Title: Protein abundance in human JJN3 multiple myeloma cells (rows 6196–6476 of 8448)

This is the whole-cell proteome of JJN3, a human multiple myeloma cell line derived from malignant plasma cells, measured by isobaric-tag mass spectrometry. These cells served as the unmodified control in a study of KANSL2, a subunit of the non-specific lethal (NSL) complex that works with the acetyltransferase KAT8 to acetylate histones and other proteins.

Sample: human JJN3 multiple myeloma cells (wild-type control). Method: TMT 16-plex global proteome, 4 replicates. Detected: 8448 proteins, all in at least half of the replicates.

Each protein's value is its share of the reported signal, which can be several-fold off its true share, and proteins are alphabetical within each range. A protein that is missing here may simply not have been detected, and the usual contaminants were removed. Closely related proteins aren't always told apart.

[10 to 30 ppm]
• PRA1 family protein (A6NM71)
• ATP-binding cassette sub-family D member 1 (ABCD1)
• Acyl-CoA dehydrogenase family member 11 (ACAD11)
• Arf-GAP with dual PH domain-containing protein 1 (ADAP1)
• Adiponectin receptor protein 2 (ADIPOR2)
• ADP-ribosylhydrolase ARH1 (ADPRH)
• Arf-GAP domain and FG repeat-containing protein 2 (AGFG2)
• Axin interactor, dorsalization-associated protein (AIDA)
• A-kinase anchor protein 10, mitochondrial (AKAP10)
• Alpha-ketoglutarate-dependent dioxygenase alkB homolog 4 (ALKBH4)
• Centrosome-associated protein ALMS1 (ALMS1)
• AMMECR1-like protein (AMMECR1L)
• Archaemetzincin-2 (AMZ2)
• Anaphase-promoting complex subunit 10 (ANAPC10)
• DNA dC->dU-editing enzyme APOBEC-3F (APOBEC3F)
• ADP-ribosylation factor-like protein 3 (ARL3)
• Cyclic AMP-dependent transcription factor ATF-6 beta (ATF6B)
• Autophagy-related protein 13 (ATG13)
• Autism susceptibility gene 2 protein (AUTS2)
• Beta-1,3-galactosyltransferase 6 (B3GALT6)
• Beta-1,4-galactosyltransferase 7 (B4GALT7)
• BAG family molecular chaperone regulator 4 (BAG4)
• Bromodomain adjacent to zinc finger domain protein 2B (BAZ2B)
• B-cell CLL/lymphoma 7 protein family member A (BCL7A)
• B-cell CLL/lymphoma 7 protein family member C (BCL7C)
• Class E basic helix-loop-helix protein 40 (BHLHE40)
• Betaine--homocysteine S-methyltransferase 1 (BHMT/BHMT2)
• BRD4-interacting chromatin-remodeling complex-associated protein-like (BICRAL)
• Transcription factor IIIB 50 kDa subunit (BRF2)
• Bromodomain and PHD finger-containing protein 3 (BRPF3)
• Seipin (BSCL2)
• B box and SPRY domain-containing protein (BSPRY)
• Biotinidase (BTD)
• Butyrophilin subfamily 3 member A1 (BTN3A1)
• Caspase recruitment domain-containing protein 8 (CARD8)
• E3 ubiquitin-protein ligase Hakai (CBLL1)
• Coiled-coil domain-containing protein 32 (CCDC32)
• Coiled-coil domain-containing protein 85B (CCDC85B)
• Cyclin-L2 (CCNL2)
• Cyclin-T2 (CCNT2)
• T-cell surface glycoprotein CD8 beta chain (CD8B/CD8B2)
• Anaphase-promoting complex subunit CDC26 (CDC26)
• Cyclin-dependent kinase 17 (CDK17)
• Centrosomal protein of 95 kDa (CEP95)
• Cilia- and flagella-associated protein 410 (CFAP410)
• Cilia- and flagella-associated protein 97 (CFAP97)
• Rab proteins geranylgeranyltransferase component A 1 (CHM)
• Charged multivesicular body protein 3 (CHMP3)
• Charged multivesicular body protein 6 (CHMP6)
• Muscarinic acetylcholine receptor M3 (CHRM3)
• Carbohydrate sulfotransferase 15 (CHST15)
• Calponin-3 (CNN3)
• CCR4-NOT transcription complex subunit 6 (CNOT6)
• Collagen alpha-2(I) chain (COL1A2)
• COMM domain-containing protein 5 (COMMD5)
• Ubiquinone biosynthesis monooxygenase COQ6, mitochondrial (COQ6)
• NADPH-dependent 3-demethoxyubiquinone 3-hydroxylase, mitochondrial (COQ7)
• Cytochrome c oxidase subunit 7C, mitochondrial (COX7C)
• Ceruloplasmin (CP)
• Capping protein-inhibiting regulator of actin dynamics (CRACD)
• CREB-regulated transcription coactivator 1 (CRTC1)
• Casein kinase I isoform gamma-1 (CSNK1G1)
• Cancer/testis antigen family 45 member A3 (CT45A3/CT45A1/CT45A7/…)
• Cytochrome b5 reductase 4 (CYB5R4)
• Discoidin, CUB and LCCL domain-containing protein 1 (DCBLD1)
• DENN domain-containing protein 2D (DENND2D)
• Deoxyguanosine kinase, mitochondrial (DGUOK)
• Probable ATP-dependent RNA helicase DHX40 (DHX40)
• Disks large homolog 5 (DLG5)
• Dynamin-1 (DNM1)
• Dynamin-3 (DNM3)
• Dedicator of cytokinesis protein 6 (DOCK6)
• Protein DOP1A (DOP1A)
• Desmoglein-2 (DSG2)
• Dual serine/threonine and tyrosine protein kinase (DSTYK)
• Dystrobrevin alpha (DTNA)
• Dual specificity protein phosphatase 23 (DUSP23)
• ER degradation-enhancing alpha-mannosidase-like protein 2 (EDEM2)
• ER membrane protein complex subunit 6 (EMC6)
• Protein enabled homolog (ENAH)
• Band 4.1-like protein 3 (EPB41L3)
• Ephrin type-B receptor 2 (EPHB2)
• Epoxide hydrolase 1 (EPHX1)
• Elongin BC and Polycomb repressive complex 2-associated protein (EPOP)
• Ergosterol biosynthetic protein 28 homolog (ERG28)
• N-acetyltransferase ESCO2 (ESCO2)
• Protein FAM118A (FAM118A)
• Constitutive coactivator of PPAR-gamma-like protein 2 (FAM120C)
• Protein FAM177A1 (FAM177A1)
• Glycosaminoglycan xylosylkinase (FAM20B)
• Protein FAM53C (FAM53C)
• Protein FAM83G (FAM83G)
• F-box/LRR-repeat protein 4 (FBXL4)
• F-box/LRR-repeat protein 8 (FBXL8)
• F-box only protein 28 (FBXO28)
• F-box only protein 42 (FBXO42)
• F-box only protein 5 (FBXO5)
• F-box/WD repeat-containing protein 4 (FBXW4)
• Protein fem-1 homolog B (FEM1B)
• Bis(5'-adenosyl)-triphosphatase (FHIT)
• Forkhead box protein P4 (FOXP4)
• FSD1-like protein (FSD1L)
• Grancalcin (GCA)
• Lysophospholipase D GDPD1 (GDPD1)
• Glucose-fructose oxidoreductase domain-containing protein 2 (GFOD2)
• Guanine nucleotide-binding protein subunit beta-like protein 1 (GNB1L)
• Guanine nucleotide-binding protein G(I)/G(S)/G(O) subunit gamma-5 (GNG5/GNG5B)
• Guanine nucleotide-binding protein G(I)/G(S)/G(O) subunit gamma-7 (GNG7)
• Glycerol-3-phosphate acyltransferase 2, mitochondrial (GPAT2)
• Glycerol-3-phosphate acyltransferase 3 (GPAT3)
• G patch domain-containing protein 2 (GPATCH2)
• Transcription initiation factor IIA subunit 1 (GTF2A1)
• GTP-binding protein 8 (GTPBP8)
• Very-long-chain (3R)-3-hydroxyacyl-CoA dehydratase 2 (HACD2)
• Serine/threonine-protein kinase haspin (HASPIN)
• Headcase protein homolog (HECA)
• Methyltransferase HEMK2 (HEMK2)
• Homocysteine-responsive endoplasmic reticulum-resident ubiquitin-like domain member 1 protein (HERPUD1)
• Protein HEXIM2 (HEXIM2)
• Heparan-alpha-glucosaminide N-acetyltransferase (HGSNAT)
• Hypoxia-inducible factor 1-alpha inhibitor (HIF1AN)
• Transcription factor HIVEP2 (HIVEP2)
• HLA class II histocompatibility antigen, DM alpha chain (HLA-DMA)
• Inositol polyphosphate 1-phosphatase (INPP1)
• Interferon regulatory factor 9 (IRF9)
• Interferon-stimulated gene 20 kDa protein (ISG20)
• Integrin alpha-8 (ITGA8)
• Centromere protein R (ITGB3BP)
• Protein jagged-1 (JAG1)
• Janus kinase and microtubule-interacting protein 1 (JAKMIP1)
• Kelch repeat and BTB domain-containing protein 2 (KBTBD2)
• Kelch repeat and BTB domain-containing protein 4 (KBTBD4)
• E3 ubiquitin-protein ligase KCMF1 (KCMF1)
• BTB/POZ domain-containing adapter for CUL3-mediated RhoA degradation protein 3 (KCTD10)
• Protein TALPID3 (KIAA0586)
• Kynurenine--oxoglutarate transaminase 1 (KYAT1)
• Lymphoid enhancer-binding factor 1 (LEF1)
• Leukocyte receptor cluster member 1 (LENG1)
• Protein lin-9 homolog (LIN9)
• Lysosomal acid lipase/cholesteryl ester hydrolase (LIPA)
• Hormone-sensitive lipase (LIPE)
• Lipopolysaccharide-induced tumor necrosis factor-alpha factor (LITAF)
• Uncharacterized protein (LOC122526780)
• C2H2-type domain-containing protein (LOC728743)
• Low-density lipoprotein receptor-related protein 5 (LRP5)
• LysM and putative peptidoglycan-binding domain-containing protein 2 (LYSMD2)
• Transcription factor MafG (MAFG)
• Microtubule-associated protein 1 light chain 3 beta (MAP1LC3B/MAP1LC3B2/MAP1LC3A)
• Mitogen-activated protein kinase 7 (MAPK7)
• Mitogen-activated protein kinase-binding protein 1 (MAPKBP1)
• tRNA N(3)-cytidine methyltransferase METTL8, mitochondrial (METTL8)
• E3 ubiquitin-protein ligase MIB2 (MIB2)
• MLX-interacting protein (MLXIP)
• Molybdopterin synthase catalytic subunit (MOCS2)
• M-phase-specific PLK1-interacting protein (MPLKIP)
• 55 kDa erythrocyte membrane protein (MPP1)
• MRG/MORF4L-binding protein (MRGBP)
• rRNA methyltransferase 1, mitochondrial (MRM1)
• Small ribosomal subunit protein bS1m (MRPS28)
• Metaxin-2 (MTX2)
• N-acylneuraminate-9-phosphatase (NANP)
• NADH dehydrogenase [ubiquinone] 1 alpha subcomplex subunit 3 (NDUFA3)
• Arginine-hydroxylase NDUFAF5, mitochondrial (NDUFAF5)
• Nuclear envelope integral membrane protein 1 (NEMP1)
• Neuroepithelial cell-transforming gene 1 protein (NET1)
• Sialidase-1 (NEU1)
• Nuclear factor erythroid 2-related factor 3 (NFE2L3/NFE2/NFE2L2)
• NHS-like protein 1 (NHSL1)
• NIPA-like protein 3 (NIPAL3)
• Nucleolar protein 12 (NOL12)
• Neurogranin (NRGN)
• 8-oxo-dGDP phosphatase NUDT18 (NUDT18)
• Bis(5'-nucleosyl)-tetraphosphatase [asymmetrical] (NUDT2)
• Opioid growth factor receptor-like protein 1 (OGFRL1)
• ATPase PAAT (PAAT)
• Palladin (PALLD)
• PDZ and LIM domain protein 2 (PDLIM2)
• Peflin (PEF1)
• Peroxisome assembly protein 12 (PEX12)
• Protein-glucosylgalactosylhydroxylysine glucosidase (PGGHG)
• PHD finger protein 23 (PHF23)
• Homeobox protein PKNOX1 (PKNOX1)
• 1-phosphatidylinositol 4,5-bisphosphate phosphodiesterase delta-1 (PLCD1)
• DNA-directed RNA polymerase III subunit RPC8 (POLR3H)
• Protein phosphatase 1 regulatory subunit 14B (PPP1R14B)
• Protein phosphatase 1 regulatory subunit 16A (PPP1R16A)
• Serine/threonine-protein phosphatase 2A catalytic subunit alpha isoform (PPP2CA)
• Serine/threonine-protein phosphatase 2B catalytic subunit beta isoform (PPP3CB)
• Polypyrimidine tract-binding protein 2 (PTBP2)
• Prostate tumor-overexpressed gene 1 protein (PTOV1)
• Pseudouridine-5'-phosphatase (PUDP)
• R3H and coiled-coil domain-containing protein 1 (R3HCC1)
• Ras-related protein Rab-28 (RAB28)
• Ras-related protein Rab-37 (RAB37)
• Ras-related protein Rab-3D (RAB3D)
• DNA repair protein RAD51 homolog 1 (RAD51)
• Ras association domain-containing protein 7 (RASSF7)
• Ribosomal biogenesis factor (RBIS)
• RecQ-mediated genome instability protein 2 (RMI2)
• Histone deacetylase complex subunit SAP30 (SAP30)
• Sarcosine dehydrogenase, mitochondrial (SARDH)
• Myotubularin-related protein 13 (SBF2)
• Lathosterol oxidase (SC5D)
• Secretory carrier-associated membrane protein 5 (SCAMP5)
• Saccharopine dehydrogenase-like oxidoreductase (SCCPDH)
• O-phosphoseryl-tRNA(Sec) selenium transferase (SEPSECS)
• Serine incorporator 3 (SERINC3)
• Histone-lysine N-methyltransferase SETD1B (SETD1B)
• SAGA-associated factor 29 (SGF29)
• Phosphatidylcholine:ceramide cholinephosphotransferase 1 (SGMS1)
• Protein Shroom1 (SHROOM1)
• Shootin-1 (SHTN1)
• NAD-dependent protein deacetylase sirtuin-7 (SIRT7)
• Homeobox protein SIX4 (SIX4)
• Monocarboxylate transporter 2 (SLC16A7)
• Solute carrier family 2, facilitated glucose transporter member 1 (SLC2A1)
• Proton myo-inositol cotransporter (SLC2A13)
• Large neutral amino acids transporter small subunit 3 (SLC43A1)
• High affinity cationic amino acid transporter 1 (SLC7A1)
• Probable RNA polymerase II nuclear localization protein SLC7A6OS (SLC7A6OS)
• Solute carrier organic anion transporter family member 4A1 (SLCO4A1)
• Small integral membrane protein 20 (SMIM20)
• Small nuclear ribonucleoprotein Sm D3 (SNRPD3)
• Sorting nexin-4 (SNX4)
• Protein Spindly (SPDL1)
• Sphingosine kinase 2 (SPHK2)
• Spindlin interactor and repressor of chromatin-binding protein (SPINDOC)
• Calcium-responsive transactivator (SS18L1)
• Single-stranded DNA-binding protein 2 (SSBP2)
• Stanniocalcin-2 (STC2)
• Syntaxin-binding protein 5 (STXBP5)
• Surfeit locus protein 2 (SURF2)
• Synaptotagmin-like protein 3 (SYTL3)
• Transmembrane anterior posterior transformation protein 1 homolog (TAPT1)
• Deoxyribonuclease TATDN3 (TATDN3)
• Tax1-binding protein 3 (TAX1BP3)
• TBC1 domain family member 22A (TBC1D22A)
• TATA-box-binding protein (TBP/TBPL2)
• Tudor domain-containing protein 7 (TDRD7)
• AP-4 complex accessory subunit Tepsin (TEPSIN)
• Transcription factor EB (TFEB)
• TCF3 fusion partner (TFPT)
• Peroxynitrite isomerase THAP4 (THAP4)
• Tigger transposable element-derived protein 2 (TIGD2)
• Transmembrane protein 11, mitochondrial (TMEM11)
• Transmembrane protein 115 (TMEM115)
• Transmembrane protein 177 (TMEM177)
• Transmembrane protein 208 (TMEM208)
• Transmembrane protein 222 (TMEM222)
• Mechanosensitive cation channel TMEM63A (TMEM63A)
• Mechanosensitive cation channel TMEM63B (TMEM63B)
• Mitochondrial import receptor subunit TOM20 homolog (TOMM20)
• Tubulin polyglutamylase complex subunit 2 (TPGS2)
• Tumor protein p63-regulated gene 1-like protein (TPRG1L)
• Trafficking protein particle complex subunit 1 (TRAPPC1)
• Trafficking protein particle complex subunit 2-like protein (TRAPPC2L)
• Tripartite motif-containing protein 14 (TRIM14)
• Mitochondrial tRNA-specific 2-thiouridylase 1 (TRMU)
• Tetratricopeptide repeat protein 21B (TTC21B)
• Protein tweety homolog 3 (TTYH3)
• UbiA prenyltransferase domain-containing protein 1 (UBIAD1)
• Ubiquitin-like protein 5 (UBL5)
• UBX domain-containing protein 2B (UBXN2B)
• UBX domain-containing protein 8 (UBXN8)
• Upstream stimulatory factor 1 (USF1)
• Actin-binding protein WASF2 (WASF2)
• WD repeat and coiled-coil-containing protein (WDCP)
• WD repeat-containing protein 20 (WDR20)
• YY1-associated factor 2 (YAF2)
• Carbohydrate deacetylase (YDJC)
• Protein YIF1B (YIF1B)
• Probable splicing factor YJU2B (YJU2B)
• Z-DNA-binding protein 1 (ZBP1)
• Zinc finger and BTB domain-containing protein 7B (ZBTB7B)
• Zinc finger CCCH domain-containing protein 10 (ZC3H10)
• rRNA N(6)-adenosine-methyltransferase ZCCHC4 (ZCCHC4)
• AN1-type zinc finger protein 2B (ZFAND2B)
• Zinc finger matrin-type protein 5 (ZMAT5)
• Zinc finger protein 324A (ZNF324/ZNF324B)
• Zinc finger protein 639 (ZNF639)
• Uncharacterized protein ZSWIM9 (ZSWIM9)